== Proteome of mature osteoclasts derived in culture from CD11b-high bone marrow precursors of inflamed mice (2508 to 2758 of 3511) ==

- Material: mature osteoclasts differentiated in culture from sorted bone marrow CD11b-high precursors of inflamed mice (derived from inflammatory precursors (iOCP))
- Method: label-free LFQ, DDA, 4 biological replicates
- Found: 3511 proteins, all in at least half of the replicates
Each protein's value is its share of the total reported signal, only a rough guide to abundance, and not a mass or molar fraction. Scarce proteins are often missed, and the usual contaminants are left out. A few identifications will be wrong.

- Usp47 – Ubiquitin carboxyl-terminal hydrolase 47 [14 ppm]
- Gpsm3 – G-protein-signaling modulator 3 [14 ppm]
- Lonp2 – Lon protease homolog 2, peroxisomal [14 ppm]
- Ddx3y – ATP-dependent RNA helicase DDX3Y [14 ppm, detected in 3 of 4]
- Plcb4 – Phosphoinositide phospholipase C [14 ppm]
- Sdcbp – Syntenin-1 [14 ppm]
- Rbm7 – RNA-binding protein 7 [14 ppm, detected in 3 of 4]
- Pgs1 – CDP-diacylglycerol--glycerol-3-phosphate 3-phosphatidyltransferase, mitochondrial [14 ppm]
- Itpr3 – Inositol 1,4,5-trisphosphate-gated calcium channel ITPR3 [14 ppm]
- Myef2 – Myelin expression factor 2 [14 ppm]
- Pum2 – Pumilio homolog 2 [14 ppm]
- Rpl22l1 – Ribosomal protein eL22-like 1 [14 ppm, detected in 2 of 4]
- Gtf2b – Transcription initiation factor IIB [14 ppm]
- Npepl1 – Probable aminopeptidase NPEPL1 [14 ppm]
- Poldip3 – Polymerase delta-interacting protein 3 [14 ppm]
- Exoc8 – Exocyst complex component 8 [14 ppm]
- Thumpd1 – THUMP domain-containing protein 1 [14 ppm]
- Sbno1 – Protein strawberry notch homolog 1 [14 ppm]
- Ufm1 – Ubiquitin-fold modifier 1 [14 ppm]
- Psmg1 – Proteasome assembly chaperone 1 [14 ppm]
- Ptpn9 – Tyrosine-protein phosphatase non-receptor type 9 [14 ppm, detected in 3 of 4]
- Dnajb12 – DnaJ homolog subfamily B member 12 [14 ppm]
- Cops5 – COP9 signalosome complex subunit 5 [14 ppm]
- Aspscr1 – Tether containing UBX domain for GLUT4 [14 ppm]
- Ptpn22 – Tyrosine-protein phosphatase non-receptor type 22 [14 ppm]
- Nup160 – Nuclear pore complex protein Nup160 [14 ppm]
- S100a9 – Protein S100-A9 [14 ppm]
- Gfm2 – Ribosome-releasing factor 2, mitochondrial [14 ppm]
- Letmd1 – LETM1 domain-containing protein 1 [14 ppm]
- Ctps1 – CTP synthase 1 [14 ppm, detected in 3 of 4]
- Tmem192 – Transmembrane protein 192 [14 ppm]
- Gfus – GDP-L-fucose synthase [14 ppm]
- Mpdu1 – Mannose-P-dolichol utilization defect 1 protein [14 ppm, detected in 3 of 4]
- Rcn2 – Reticulocalbin-2 [14 ppm, detected in 3 of 4]
- Ivns1abp – Influenza virus NS1A-binding protein homolog [14 ppm]
- Mpst – 3-mercaptopyruvate sulfurtransferase [13 ppm]
- Fam177a1 – Protein FAM177A1 [13 ppm]
- Utp4 – U3 small nucleolar RNA-associated protein 4 homolog [13 ppm]
- Thoc2 – THO complex subunit 2 [13 ppm]
- Utp3 – Something about silencing protein 10 [13 ppm]
- Polr1c – DNA-directed RNA polymerases I and III subunit RPAC1 [13 ppm]
- Gtf2f1 – General transcription factor IIF subunit 1 [13 ppm]
- Hgs – Hepatocyte growth factor-regulated tyrosine kinase substrate [13 ppm]
- Vps26c – Vacuolar protein sorting-associated protein 26C [13 ppm]
- Vps18 – Vacuolar protein sorting-associated protein 18 homolog [13 ppm]
- Gatad2b – Transcriptional repressor p66-beta [13 ppm]
- Slc38a9 – Neutral amino acid transporter 9 [13 ppm]
- Akr1e2 – 1,5-anhydro-D-fructose reductase [13 ppm]
- Tmem168 – Transmembrane protein 168 [13 ppm]
- Dcaf13 – DDB1- and CUL4-associated factor 13 [13 ppm]
- Chmp1a – Charged multivesicular body protein 1a [13 ppm]
- Galt – Galactose-1-phosphate uridylyltransferase [13 ppm]
- Ppic – Peptidyl-prolyl cis-trans isomerase C [13 ppm]
- Rbm47 – RNA-binding protein 47 [13 ppm]
- Hnmt – Histamine N-methyltransferase [13 ppm]
- Znrd2 – Protein ZNRD2 [13 ppm, detected in 3 of 4]
- Pnpla7 – Patatin-like phospholipase domain-containing protein 7 [13 ppm]
- Mrpl20 – Large ribosomal subunit protein bL20m [13 ppm]
- Rabep1 – Rab GTPase-binding effector protein 1 [13 ppm]
- Ctbp1 – C-terminal-binding protein 1 [13 ppm]
- Pop1 – Processing of 1, ribonuclease P/MRP family, (S. cerevisiae) [13 ppm]
- Akt1 – RAC-alpha serine/threonine-protein kinase [13 ppm]
- Dlg1 – Disks large homolog 1 [13 ppm]
- Cox10 – Protoheme IX farnesyltransferase, mitochondrial [13 ppm]
- Lsm12 – Protein LSM12 [13 ppm]
- Hpcal1 – Hippocalcin-like protein 1 [13 ppm]
- Wdr81 – WD repeat-containing protein 81 [13 ppm]
- Armc10 – Armadillo repeat-containing protein 10 [13 ppm]
- Sec24b – SEC24 homolog B, COPII coat complex component [13 ppm]
- Ggh – Gamma-glutamyl hydrolase [13 ppm]
- Gid8 – Glucose-induced degradation protein 8 homolog [13 ppm]
- Poglut3 – Protein O-glucosyltransferase 3 [13 ppm]
- Kctd12 – BTB/POZ domain-containing protein KCTD12 [13 ppm]
- Nup62 – Nuclear pore glycoprotein p62 [13 ppm]
- Kpna1 – Importin subunit alpha-5 [13 ppm]
- Wdr18 – WD repeat-containing protein 18 [13 ppm]
- Slc16a1 – Monocarboxylate transporter 1 [13 ppm]
- Ascc3 – Activating signal cointegrator 1 complex subunit 3 [13 ppm]
- Rapgef1 – CRK SH3-binding GNRP [13 ppm]
- Tbc1d13 – TBC1 domain family member 13 [13 ppm]
- Dnajb1 – DnaJ homolog subfamily B member 1 [13 ppm]
- Ppp4r1 – Serine/threonine-protein phosphatase 4 regulatory subunit 1 [13 ppm]
- Yif1b – Protein YIF1B [13 ppm]
- Lss – Lanosterol synthase [13 ppm]
- Gpaa1 – GPI-anchor transamidase component GPAA1 [13 ppm]
- Pacsin2 – Protein kinase C and casein kinase substrate in neurons protein 2 [12 ppm]
- Crk – Adapter molecule crk [12 ppm]
- Slc12a9 – Solute carrier family 12 member 9 [12 ppm]
- Dnph1 – 5-hydroxymethyl-dUMP N-hydrolase [12 ppm]
- Gyg1 – Glycogenin-1 [12 ppm]
- Zc3h4 – Zinc finger CCCH domain-containing protein 4 [12 ppm]
- Cstf3 – Cleavage stimulation factor subunit 3 [12 ppm]
- Rraga/Rragb – Ras-related GTP-binding protein A [12 ppm]
- Vps36 – Vacuolar protein-sorting-associated protein 36 [12 ppm]
- Sigmar1 – Sigma non-opioid intracellular receptor 1 [12 ppm, detected in 3 of 4]
- Eny2 – Transcription and mRNA export factor ENY2 [12 ppm]
- Ppp1r12b – Protein phosphatase 1 regulatory subunit 12B [12 ppm]
- Ppp4c – Serine/threonine-protein phosphatase 4 catalytic subunit [12 ppm]
- Rasa1 – Ras GTPase-activating protein 1 [12 ppm]
- Sdf2 – Stromal cell-derived factor 2 [12 ppm]
- Dnajc8 – DnaJ homolog subfamily C member 8 [12 ppm]
- Ciao1 – Probable cytosolic iron-sulfur protein assembly protein CIAO1 [12 ppm]
- Exosc4 – Exosome complex component RRP41 [12 ppm]
- Tsnax – Translin-associated protein X [12 ppm, detected in 3 of 4]
- Ndufaf1 – Complex I intermediate-associated protein 30, mitochondrial [12 ppm]
- Hs1bp3 – HCLS1-binding protein 3 [12 ppm]
- Mgat1 – Alpha-1,3-mannosyl-glycoprotein 2-beta-N-acetylglucosaminyltransferase [12 ppm]
- Tbc1d2b – TBC1 domain family member 2B [12 ppm]
- Vps26b – Vacuolar protein sorting-associated protein 26B [12 ppm, detected in 3 of 4]
- Atg7 – Ubiquitin-like modifier-activating enzyme ATG7 [12 ppm]
- Pex3 – Peroxisomal biogenesis factor 3 [12 ppm]
- Exosc9 – Exosome complex component RRP45 [12 ppm]
- Fxyd5 – FXYD domain-containing ion transport regulator 5 [12 ppm]
- Camk1 – Calcium/calmodulin-dependent protein kinase type 1 [12 ppm]
- Tes – Testin [12 ppm, detected in 3 of 4]
- Sord – Sorbitol dehydrogenase [12 ppm]
- Pno1 – RNA-binding protein PNO1 [12 ppm]
- Tiprl – TIP41-like protein [12 ppm]
- Tmem126a – Transmembrane protein 126A [12 ppm, detected in 3 of 4]
- Fxn – Frataxin, mitochondrial [12 ppm, detected in 3 of 4]
- Skp1 – S-phase kinase-associated protein 1 [12 ppm]
- Tmem87a – Transmembrane protein 87A [12 ppm]
- Surf1 – Surfeit locus protein 1 [12 ppm]
- Smc2 – Structural maintenance of chromosomes protein 2 [12 ppm, detected in 3 of 4]
- Agpat5 – 1-acyl-sn-glycerol-3-phosphate acyltransferase epsilon [12 ppm]
- Lsm3 – U6 snRNA-associated Sm-like protein LSm3 [12 ppm, detected in 3 of 4]
- Pdxdc1 – Pyridoxal-dependent decarboxylase domain-containing protein 1 [12 ppm]
- Znf326 – DBIRD complex subunit ZNF326 [12 ppm]
- Stk11ip – Serine/threonine-protein kinase 11-interacting protein [12 ppm]
- Syf2 – Pre-mRNA-splicing factor SYF2 [12 ppm]
- Pstpip2 – Proline-serine-threonine phosphatase-interacting protein 2 [12 ppm, detected in 3 of 4]
- Ifitm2 – Interferon-induced transmembrane protein 2 [12 ppm]
- Cnot11 – CCR4-NOT transcription complex subunit 11 [12 ppm]
- Snap29 – Synaptosomal-associated protein 29 [12 ppm]
- Rab22a – Ras-related protein Rab-22A [12 ppm]
- Anapc7 – Anaphase-promoting complex subunit 7 [12 ppm]
- Usp10 – Ubiquitin carboxyl-terminal hydrolase 10 [12 ppm]
- Selenof – Selenoprotein F [12 ppm]
- Prps1 – Ribose-phosphate pyrophosphokinase 1 [12 ppm, detected in 3 of 4]
- Ppih – Peptidyl-prolyl cis-trans isomerase H [12 ppm]
- Ptgr2 – Prostaglandin reductase 2 [12 ppm]
- Abhd14b – Putative protein-lysine deacylase ABHD14B [12 ppm, detected in 3 of 4]
- Adck1 – AarF domain-containing protein kinase 1 [12 ppm]
- Crkl – Crk-like protein [12 ppm]
- Scly – Selenocysteine lyase [12 ppm, detected in 2 of 4]
- Rreb1 – Ras-responsive element-binding protein 1 [12 ppm]
- Dut – Deoxyuridine 5'-triphosphate nucleotidohydrolase [12 ppm]
- Spns1 – Protein spinster homolog 1 [12 ppm]
- Lias – Lipoyl synthase, mitochondrial [12 ppm]
- Sumf2 – Inactive C-alpha-formylglycine-generating enzyme 2 [12 ppm]
- Tpcn2 – Two pore channel protein 2 [12 ppm]
- Skap2 – Src kinase-associated phosphoprotein 2 [12 ppm, detected in 3 of 4]
- Aldh6a1 – Methylmalonate-semialdehyde/malonate-semialdehyde dehydrogenase [acylating], mitochondrial [12 ppm]
- Gbf1 – Golgi-specific brefeldin A-resistance guanine nucleotide exchange factor 1 [12 ppm]
- Cert1 – Ceramide transfer protein [11 ppm]
- Dhx29 – ATP-dependent RNA helicase DHX29 [11 ppm]
- Slc27a4 – Long-chain fatty acid transport protein 4 [11 ppm]
- Gbp7 – Guanylate-binding protein 7 [11 ppm]
- Ankrd17 – Ankyrin repeat domain-containing protein 17 [11 ppm]
- Washc5 – WASH complex subunit 5 [11 ppm]
- Hacd2 – Very-long-chain (3R)-3-hydroxyacyl-CoA dehydratase 2 [11 ppm, detected in 3 of 4]
- Mrpl48 – Large ribosomal subunit protein mL48 [11 ppm]
- Acp6 – Lysophosphatidic acid phosphatase type 6 [11 ppm, detected in 3 of 4]
- Ccdc88b – Coiled-coil domain-containing protein 88B [11 ppm]
- Odr4 – Protein odr-4 homolog [11 ppm]
- Morc3 – MORC family CW-type zinc finger protein 3 [11 ppm]
- Rab11fip5 – Rab11 family-interacting protein 5 [11 ppm]
- Ncbp2 – Nuclear cap-binding protein subunit 2 [11 ppm]
- Rpa3 – Replication protein A 14 kDa subunit [11 ppm]
- Skic2 – Superkiller complex protein 2 [11 ppm]
- Mcrip2 – MAPK regulated corepressor interacting protein 2 [11 ppm, detected in 3 of 4]
- Ctbs – Di-N-acetylchitobiase [11 ppm]
- Mta1 – Metastasis-associated protein MTA1 [11 ppm]
- Bckdha – 2-oxoisovalerate dehydrogenase subunit alpha, mitochondrial [11 ppm]
- Clip2 – CAP-Gly domain-containing linker protein 2 [11 ppm]
- Slc15a4 – Solute carrier family 15 member 4 [11 ppm]
- Neu1 – Sialidase-1 [11 ppm]
- Scfd2 – Sec1 family domain-containing protein 2 [11 ppm]
- Fam210a – Protein FAM210A [11 ppm]
- Jdp2 – Jun dimerization protein 2 [11 ppm]
- Zc3hc1 – Zinc finger C3HC-type protein 1 [11 ppm]
- Cebpz – CCAAT/enhancer-binding protein zeta [11 ppm]
- Ttc1 – Tetratricopeptide repeat protein 1 [11 ppm]
- Las1l – Ribosomal biogenesis protein LAS1L [11 ppm]
- Gk2/Gk – Glycerol kinase 2 [11 ppm]
- Ppig – Peptidyl-prolyl cis-trans isomerase G [11 ppm]
- Trmt1l – tRNA (guanine(27)-N(2))-dimethyltransferase [11 ppm]
- Slc29a3 – Equilibrative nucleoside transporter 3 [11 ppm]
- Yipf5 – Protein YIPF5 [11 ppm]
- Fuom – Fucose mutarotase [11 ppm]
- Prpsap1 – Phosphoribosyl pyrophosphate synthase-associated protein 1 [11 ppm]
- Galnt1 – Polypeptide N-acetylgalactosaminyltransferase 1 [11 ppm, detected in 3 of 4]
- Tubb2a/Tubb2b – Tubulin beta-2A chain [11 ppm]
- Nmnat1 – Nicotinamide/nicotinic acid mononucleotide adenylyltransferase 1 [11 ppm, detected in 3 of 4]
- Vps16 – Vacuolar protein sorting-associated protein 16 homolog [11 ppm]
- Rp2 – Protein XRP2 [11 ppm, detected in 3 of 4]
- Aldh1l1 – Cytosolic 10-formyltetrahydrofolate dehydrogenase [11 ppm]
- Ncoa5 – Nuclear receptor coactivator 5 [11 ppm]
- Glmp – Glycosylated lysosomal membrane protein [11 ppm]
- Ethe1 – Persulfide dioxygenase ETHE1, mitochondrial [11 ppm]
- Cpox – Oxygen-dependent coproporphyrinogen-III oxidase, mitochondrial [11 ppm]
- Lima1 – LIM domain and actin-binding protein 1 [11 ppm]
- Tigar – Fructose-2,6-bisphosphatase TIGAR [11 ppm, detected in 3 of 4]
- Cab39 – Calcium-binding protein 39 [11 ppm]
- Sh3glb2 – Endophilin-B2 [11 ppm]
- Cul5 – Cullin-5 [11 ppm]
- Larp4 – La-related protein 4 [11 ppm]
- Ssna1 – Microtubule nucleation factor SSNA1 [11 ppm]
- Wdr4 – tRNA (guanine-N(7)-)-methyltransferase non-catalytic subunit WDR4 [11 ppm]
- Bzw2 – eIF5-mimic protein 1 [11 ppm]
- Thoc3 – THO complex subunit 3 [11 ppm]
- Ptpa – Serine/threonine-protein phosphatase 2A activator [11 ppm]
- Diablo – Diablo IAP-binding mitochondrial protein [11 ppm]
- Usp19 – Ubiquitin carboxyl-terminal hydrolase 19 [11 ppm]
- Bag1 – BAG family molecular chaperone regulator 1 [11 ppm, detected in 3 of 4]
- Spg7 – Mitochondrial inner membrane m-AAA protease component paraplegin [11 ppm, detected in 3 of 4]
- Bola1 – BolA-like protein 1 [11 ppm]
- Fxr2 – RNA-binding protein FXR2 [10 ppm]
- Dab2 – Disabled homolog 2 [10 ppm]
- Noc3l – Nucleolar complex protein 3 homolog [10 ppm]
- Dhrs4 – Dehydrogenase/reductase SDR family member 4 [10 ppm]
- Syap1 – Synapse-associated protein 1 [10 ppm, detected in 3 of 4]
- Pde12 – 2',5'-phosphodiesterase 12 [10 ppm, detected in 3 of 4]
- Isoc1 – Isochorismatase domain-containing protein 1 [10 ppm]
- Slc35a1 – CMP-sialic acid transporter [10 ppm]
- Arfip1 – Arfaptin-1 [10 ppm]
- Rel – Proto-oncogene c-Rel [10 ppm]
- Scyl2 – SCY1-like protein 2 [10 ppm]
- Cog2 – Conserved oligomeric Golgi complex subunit 2 [10 ppm]
- Mrpl51 – Large ribosomal subunit protein mL51 [10 ppm]
- Acbd5 – Acyl-CoA-binding domain-containing protein 5 [10 ppm]
- Cdc40 – Pre-mRNA-processing factor 17 [10 ppm]
- Gda – Guanine deaminase [10 ppm]
- Csnk1a1 – Casein kinase I isoform alpha [10 ppm]
- Eif4ebp2 – Eukaryotic translation initiation factor 4E-binding protein 2 [10 ppm, detected in 3 of 4]
- Ahctf1 – Protein ELYS [10 ppm]
- Mars2 – Methionine--tRNA ligase, mitochondrial [10 ppm]
- Nherf1 – Na(+)/H(+) exchange regulatory cofactor NHE-RF1 [10 ppm]
- Mccc2 – Methylcrotonoyl-CoA carboxylase beta chain, mitochondrial [10 ppm, detected in 3 of 4]
- Nrm – Nurim [10 ppm, detected in 3 of 4]
- Q8VE95 – UPF0598 protein C8orf82 homolog [10 ppm]
- Ptrhd1 – Putative peptidyl-tRNA hydrolase PTRHD1 [10 ppm]
- Reep4 – Receptor expression-enhancing protein 4 [10 ppm, detected in 3 of 4]
- Cdk18 – Cyclin-dependent kinase 18 [10 ppm]
- Pofut1 – GDP-fucose protein O-fucosyltransferase 1 [10 ppm]
- Sdhaf1 – Succinate dehydrogenase assembly factor 1, mitochondrial [10 ppm]
- Tmem115 – Transmembrane protein 115 [10 ppm]
- Mrps10 – Small ribosomal subunit protein uS10m [10 ppm, detected in 3 of 4]
- Cnot9 – CCR4-NOT transcription complex subunit 9 [10 ppm]
- Mospd2 – Motile sperm domain-containing protein 2 [9.9 ppm, detected in 3 of 4]
- Ago2 – Protein argonaute-2 [9.9 ppm]